## Sus scrofa tripartite motif containing 55 (TRIM55) [ENSSSCP00000006627]

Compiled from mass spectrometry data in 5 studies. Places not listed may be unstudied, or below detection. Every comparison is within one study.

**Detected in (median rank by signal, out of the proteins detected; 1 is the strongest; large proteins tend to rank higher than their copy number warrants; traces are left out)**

  left ventricle | rank 710 of 5000 (1 study)
  left atrium | rank 800 of 5200 (1 study)
  right ventricle | rank 820 of 5000 (1 study)
  right atrium | rank 850 of 5200 (1 study)
  longissimus dorsi muscle | rank 1200 of 5100 (1 study)
  heart left ventricle | rank 1100 of 2400 (2 studies, 860 to 1400)
  heart | rank 1300 of 2400 (1 study)